## Mitochondrial Ribosomal Protein, Small (mrps-6), Caenorhabditis elegans

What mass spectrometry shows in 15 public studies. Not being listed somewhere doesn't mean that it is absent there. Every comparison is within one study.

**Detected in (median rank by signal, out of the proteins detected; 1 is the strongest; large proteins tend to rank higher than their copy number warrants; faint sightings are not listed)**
  adult worm: #1100 of 2100 (1 study)
  gonad: #1200 of 2500 (1 study)
  whole animal: #2000 of 5000 (3 studies, 1700 to 3300)
  larva: #1700 of 3300 (1 study)
  dauer larva: #1800 of 3100 (1 study)
  whole body: #2400 of 5100 (3 studies, 1600 to 2700)
  whole organism: #2400 of 4800 (4 studies, 1400 to 3200)
  young adult: #2900 of 4900 (1 study)

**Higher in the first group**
  vhl-1(ok161) mutant vs wild type, in young adult Caenorhabditis elegans worms: 1.5-fold (n=3)

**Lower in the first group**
  adult day 10 vs adult day 1, in single whole adult Caenorhabditis elegans worms: 1.7-fold (n=10)
  adult day 5 vs adult day 1, in single whole adult Caenorhabditis elegans worms: 1.8-fold (n=11)
  day 15 vs day 1 of adulthood, wild type, in whole adult C. elegans worms: 2.3-fold (n=4)

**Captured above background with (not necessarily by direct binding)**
  UV-crosslinked vs non-crosslinked oligo(dT) capture, vhl-1(ok161) mutant, in oligo(dT) pull-downs from young adult vhl-1(ok161) mutant Caenorhabditis elegans worms: 7-fold (n=2)

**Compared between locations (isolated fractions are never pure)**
  gonad vs intestine, single-worm tissue, in Caenorhabditis elegans: 3.6-fold higher (n=6)
  gonad vs intestine, tissue pooled from five worms, in Caenorhabditis elegans: 1.8-fold higher (n=4)